# Saccharomyces cerevisiae AIM25 – Altered inheritance rate of mitochondria protein 25

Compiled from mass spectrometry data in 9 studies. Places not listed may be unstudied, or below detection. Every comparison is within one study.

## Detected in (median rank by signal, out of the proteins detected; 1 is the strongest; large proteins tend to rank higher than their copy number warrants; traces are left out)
* cultured cells — no. 2500 of 3800 (4 studies, 1600 to 3000)

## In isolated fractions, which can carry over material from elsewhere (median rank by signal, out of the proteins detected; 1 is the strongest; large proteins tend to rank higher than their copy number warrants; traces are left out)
* cultured cells, mitochondria — no. 1000 of 4100 (1 study)

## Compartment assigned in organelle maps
* mitochondrion — yeast cells

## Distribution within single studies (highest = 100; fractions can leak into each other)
* fractions of cultured cells: 3,000 g pellet 100, 1,000 g pellet 87, 6,000 g pellet 31

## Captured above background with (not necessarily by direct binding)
* anti-HA pull-downs from Saccharomyces cerevisiae cell lysates | HA-PUB1 WT pull-down vs background control pull-down | 3.5x (n=5)
* GFP-Trap pull-downs from baker's yeast cells | Pwp2-GFP pull-down vs GFP alone, both with b2-DHFR clogger induced | quantified only in Pwp2 clogger (n=4)
* anti-FLAG pull-downs from lysed mitochondria of Saccharomyces cerevisiae | Phb2-FLAG pull-down vs untagged wild-type control, LDS elution | 6.7x (n=3)